# 5572843 (Uncharacterized protein), Aedes aegypti

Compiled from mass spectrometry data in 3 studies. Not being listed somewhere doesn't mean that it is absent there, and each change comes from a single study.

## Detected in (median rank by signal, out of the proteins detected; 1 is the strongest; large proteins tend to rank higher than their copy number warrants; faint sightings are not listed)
Aag-2 cells (Aedes aegypti with Chikungunya virus); no. 280 of 1300 (1 study)
Aag-2 cells; no. 350 of 1400 (1 study)
midgut; no. 600 of 2900 (1 study)
testis (Aedes aegypti with Wolbachia pipientis); no. 550 of 2400 (1 study)
embryo (Aedes aegypti with Wolbachia pipientis); no. 430 of 1000 (1 study)